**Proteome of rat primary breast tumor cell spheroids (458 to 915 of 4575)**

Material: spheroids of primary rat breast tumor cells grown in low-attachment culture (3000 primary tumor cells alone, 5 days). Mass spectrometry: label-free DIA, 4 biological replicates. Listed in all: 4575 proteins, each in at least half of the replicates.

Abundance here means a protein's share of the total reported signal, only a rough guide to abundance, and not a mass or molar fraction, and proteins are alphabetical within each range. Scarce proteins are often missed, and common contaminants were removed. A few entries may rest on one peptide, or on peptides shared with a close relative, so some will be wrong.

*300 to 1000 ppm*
- Abracl
- Acp2
- Actn1
- Adss
- Ak2
- Anp32a
- Apoe
- Arl8b
- Atic
- Atox1
- Atp1b3
- Atp5me
- Atp5mpl
- Atp6v1e1
- Banf1
- C1qbp
- C4b
- Cand1
- Capns1
- Capzb
- Cdv3
- Clic4
- Clta
- Colgalt1
- Cox4i1
- Cox5b
- Cse1l
- Ctsl
- Cyb5a
- Ddt
- Dsp
- Dynll2
- Eci1
- Eif2s1
- Eif3a
- Eif4h
- Eif6
- Elob
- Enpp3
- Farsb
- Fdps
- Fkbp10
- Fkbp2
- Gla
- Gnpda1
- Gns
- Got1
- Grpel1
- Gss
- Gyg1
- Hadha
- Hadhb
- Hmga1
- Hmgb2
- Hnrnpd
- Hnrnph2
- Hprt1
- Hsd17b12
- Hspb8
- Hyou1
- Idh3a
- ifitm3
- Itgb1
- Kpnb1
- Lgmn
- Lman2
- Lmna
- LOC100361060
- LOC103694416
- Lpp
- Lum
- Manf
- Map1lc3a
- Map4
- Mesd
- Mlkl
- Mtch2
- Mvp
- Naga
- Nap1l1
- Ndufa4
- Nedd4
- Nenf
- Niban2
- Nomo1
- Npm1
- Oat
- Pa2g4
- Paics
- Pfn2
- Phb2
- Pitpna
- Plin2
- Ppp2cb
- Ppp2r1a
- Praf2
- Prdx4
- Prkar1a
- Psma2
- Psma8
- Psmb2
- Psmb4
- Psmb6
- Psmb7
- Psmc1
- Psmd11
- Psme1
- Ptbp1
- Ptges
- Pygb
- Qars1
- Rab2a
- Rab5c
- Rars1
- Rpl10
- Rpl18a
- Rpl23
- Rpn2
- Rps27l
- Rps28
- S100a5
- Sae1
- Scarb2
- Sec31a
- Sec61a1
- Sec61b
- Septin8
- Snd1
- Snx3
- Srp72
- Ssr1
- Sumo4
- Syncrip
- Sypl1
- Tm9sf3
- Tmed2
- Tmed7
- Tpd52l2
- Tpm4
- Tuba3a
- Txndc12
- Txndc5
- Txnrd1
- Ube2d3
- Ufm1
- Ugdh
- Vcan
- Vcl
- Vwa5a
- Xdh
- Xpo1
- Ybx1
- Zfyve27

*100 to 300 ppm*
- A1m
- Aars1
- Acaa2
- Acadl
- Aco1
- Acot7
- Acp1
- Actn4
- Actr1a
- Actr2
- Actr3
- Aimp1
- Akr7a2
- Aldh6a1
- Alg5
- Anxa11
- Ap1b1
- Arcn1
- Arhgap17
- Arl6ip1
- Arpc3
- Arpc4
- Arpc5
- Arsa
- Asah1
- Atl3
- Atp5if1
- Atp5mf
- Atp5mk
- Atp5pf
- Atp6v1a
- Atxn10
- Bcat1
- Bgn
- Bsg
- Btf3
- Cacybp
- Cald1
- Camk2d
- Caprin1
- Capza1
- Cav1
- Cavin1
- Cd47
- Cd68
- Cdc16
- Cdc37
- Cdk1
- Cfi
- Ckb
- Cmpk1
- Cnbp
- Cnot1
- Comp
- Copa
- Copb1
- Copb2
- Copz1
- Cox6c2
- Cox7a2
- Crip1
- Csnk2b
- Cst3
- Ctbs
- Cyb5r3
- Cyc1
- Dad1
- Dars1
- Ddb1
- Dlat
- Dld
- Dnajb11
- Dnm2
- Dpm1
- Dpp3
- Dync1h1
- Eea1
- Eif1b
- Eif2s2
- Eif3f
- Eif3i
- Eif4e
- Eif4g1
- Enpep
- ENSRNOG00000064024
- ENSRNOG00000065146
- ENSRNOG00000065195
- ENSRNOG00000068574
- ENSRNOG00000069906
- Epdr1
- Eprs1
- Ergic1
- Erp44
- Esd
- Etf1
- Etfa
- Etfb
- Etfdh
- Fasn
- Fh
- Fkbp3
- Flnb
- Flnc
- Fuca1
- G3bp1
- G3bp2
- Galk1
- Gba
- Gfpt2
- Gja1
- Glb1
- Gmfb
- Gnb1
- Gpx7
- Grem1
- Gspt1
- Gsr
- Gsta3
- Gstm5
- H1-1
- Hadh
- Hexa
- Hmox1
- Hnrnpa3
- Hnrnpr
- Hpcal1
- Hsd11b1
- Hsd17b10
- Hsph1
- Idh3g
- Ier3ip1
- Ikbip
- Impa1
- Impdh2
- Inpp1
- Ipo5
- Iqgap1
- Itga5
- Kars1
- Lap3
- Lars1
- Lasp1
- Ldhd
- Lgals3bp
- Lman1
- LOC100360573
- Lsm4
- Man2b1
- Map2k1
- Mars1
- Mat2a
- Mcfd2
- Mcm2
- Mfsd1
- Mgst1
- Mmp14
- Mmp3
- Mpc2
- Mt-co2
- Mtap
- Mthfd1l
- Mydgf
- Myg1
- Myh10
- Myo1d
- Naa15
- Nampt
- Nans
- Nars1
- Ncl
- Ndufs1
- Nit1
- Nit2
- Npepps
- Nradd
- Nsfl1c
- Nucb1
- Nucks1
- Ogdh
- Ola1
- Ostc
- Otub1
- Pafah1b1
- Parp1
- Pdcd10
- Pdgfrb
- Pdhx
- Pdlim1
- Pdlim5
- Pfdn2
- Pfdn5
- Pfkl
- Pfkp
- Pgls
- Pgm1
- Pgm3
- Pip4p1
- Pld3
- Plod2
- Pmpca
- Poglut3
- Postn
- Ppa1
- Ppm1a
- Ppp1ca
- Ppp1cb
- Ppp4c
- Ppp6r3
- Prkacb
- Psmb8
- Psmb9
- Psmc2
- Psmc3
- Psmc4
- Psmd1
- Psmd2
- Psmd4
- Psmd5
- Psmd6
- Psmd7
- Psmd8
- Psme1-ps1
- Ptbp2
- Purb
- Qdpr
- Rab21
- Rab6a
- Rad23b
- Rap1a
- Rbm3
- Rbms2
- Rcn2
- Rcn3
- Rer1
- Rexo2
- Rhoc
- Rlc-a
- Rpl12-ps2
- Rpl26-ps9
- Rpl35a
- Rpl37a
- Rpl4-ps1
- Rps29
- RT1-M3-1
- Rtcb
- Sdha
- Sec13
- Sec22b
- Sec24d
- Sec62
- Septin2
- Septin7
- Septin9
- Serpinb1a
- Serpinb6a
- Serping1
- Sfxn1
- Sh3bgrl
- Sil1
- Skic8
- Skp1
- Slc25a1
- Slc25a11
- Slc25a22
- Slc25a24
- Smurf1
- Sncg
- Snx1
- Snx18
- Sord
- Srp68
- Srsf2
- Stmn1
- Suclg1
- Tars1
- Tex264
- Tfg
- Thop1
- Timm13
- Timm50
- Timm8a
- Tln1
- Tmco1
- Tspo
- Ttc39b
- Ttf2
- Tubb2a
- Tufm
- Uap1
- Ube2i
- Uqcrb
- Uqcrc1
- Uqcrc2
- Usp14
- Usp47
- Usp5
- Vamp8
- Vapb
- Vars1
- Vasp
- Vnn1
- Vps29
- Vps35
- Wars1
- Zyx